Title: SPBC19C7.01, Uncharacterized protein C19C7.01 in Schizosaccharomyces pombe

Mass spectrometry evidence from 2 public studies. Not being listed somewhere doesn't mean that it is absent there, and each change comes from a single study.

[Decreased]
- phosphate-free medium for 8 h vs before starvation, in Schizosaccharomyces pombe whole-cell lysates: 1.4x
- phosphate-free medium for 12 h vs before starvation, in Schizosaccharomyces pombe whole-cell lysates: 1.5x
- phosphate-free medium for 24 h vs before starvation, in Schizosaccharomyces pombe whole-cell lysates: 2x
- phosphate starvation for 12 h vs phosphate-replete medium, in culture medium of Schizosaccharomyces pombe cells grown in defined synthetic medium for 12 h: 1.8x (n=3)